(thale cress) hypothetical protein (At1g14930), Arabidopsis thaliana

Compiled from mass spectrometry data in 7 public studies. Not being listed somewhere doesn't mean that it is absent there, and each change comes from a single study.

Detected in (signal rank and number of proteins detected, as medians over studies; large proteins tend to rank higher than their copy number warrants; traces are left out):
dry seed — rank 52 of 2800 (1 study)
seed — rank 41 of 1000 (1 study)
leaf — rank 1600 of 3400 (2 studies, 1100 to 2200)

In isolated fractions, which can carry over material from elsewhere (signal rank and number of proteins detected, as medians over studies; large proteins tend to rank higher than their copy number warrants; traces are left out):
hypocotyl, cytosol — rank 830 of 2900 (1 study)

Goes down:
dry seeds of Arabidopsis thaliana; YFP-AFP2 overexpression vs dwa1 dwa2 double mutant, both in dwa1 dwa2 background: 2.1× (n=3)
whole seedlings of Arabidopsis thaliana Col-0 grown 3 days in the dark; 72 h white light vs 0 h (etiolated): 2× (n=3)
whole seedlings of Arabidopsis thaliana Col-0 grown 3 days in the dark; 96 h white light vs 0 h (etiolated): 2× (n=3)

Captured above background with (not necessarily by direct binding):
anti-FLAG immunoprecipitates from crosslinked nuclei of Arabidopsis thaliana seedlings; VRN1-FLAG line #37 IP vs IP in wild type without the transgene: 5.6× (n=2)